## pth – Peptidyl-tRNA hydrolase, Bacillus subtilis

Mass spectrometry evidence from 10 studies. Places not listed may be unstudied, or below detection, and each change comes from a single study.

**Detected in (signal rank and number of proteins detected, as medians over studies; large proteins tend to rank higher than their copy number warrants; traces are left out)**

- spores and germinating cells [no. 390 of 1500 (1 study)]
- pellicle biofilm [no. 640 of 2500 (1 study)]
- cultured cells [no. 540 of 1700 (6 studies, 440 to 740)]
- spores [no. 730 of 1500 (2 studies, 710 to 750)]

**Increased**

- Bacillus subtilis PY79 cells with stop codons in rsbRA and rsbS and deletion of other stressosome components | 3% ethanol (60 min) vs untreated, in rsbRA/rsbS stop-codon strain | 1.8-fold (n=3)
- Bacillus subtilis 168 cells grown in LB | transition phase vs late exponential phase, ymcA deletion | 2.7-fold (n=4)
- Bacillus subtilis 168 cells grown in LB | transition phase vs late exponential phase, (p)ppGpp0 mutant | 3.3-fold (n=4)
- Bacillus subtilis 168 cells grown in LB | transition phase vs late exponential phase, (p)ppGpp0 ymcA double mutant | 2.1-fold (n=4)